**Exoproteome of an Anabaena sp. PCC 7120 zur deletion mutant compared with wild type**

Zur is a FUR-family transcriptional repressor that, when bound to zinc, blocks expression of genes for zinc acquisition; deleting it switches on the zinc-limitation response even when zinc is plentiful. Culture media from a zur deletion-insertion mutant of Anabaena sp. PCC 7120 and from the wild type were filtered free of cells after 12 days of growth in BG11, and the secreted proteins were compared. The mutant carries an antibiotic resistance cassette and was grown with streptomycin and spectinomycin, which the wild type was not.

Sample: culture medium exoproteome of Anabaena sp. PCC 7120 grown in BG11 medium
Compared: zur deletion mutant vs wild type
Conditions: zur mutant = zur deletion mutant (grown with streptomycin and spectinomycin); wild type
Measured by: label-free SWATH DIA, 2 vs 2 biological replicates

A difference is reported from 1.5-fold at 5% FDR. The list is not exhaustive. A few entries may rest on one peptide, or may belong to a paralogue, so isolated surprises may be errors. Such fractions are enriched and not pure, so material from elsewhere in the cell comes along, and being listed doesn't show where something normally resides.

Of 347 proteins compared, 4 were higher and none lower in “zur mutant” than in “wild type”.

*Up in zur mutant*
all3515, All3515 protein: 42x, 2/2 agree
alr3242, Heme transport protein: 35x, 2/2 agree
alr0761, Alr0761 protein: 30x, 2/2 agree
alr4029, Alr4029 protein: 23x, 2/2 agree

The largest increase is in All3515, named ZepA, a zinc-binding exoprotein whose promoter binds Zur and which helps supply zinc to the cells. The antibiotics added only to mutant cultures are an additional difference between the groups.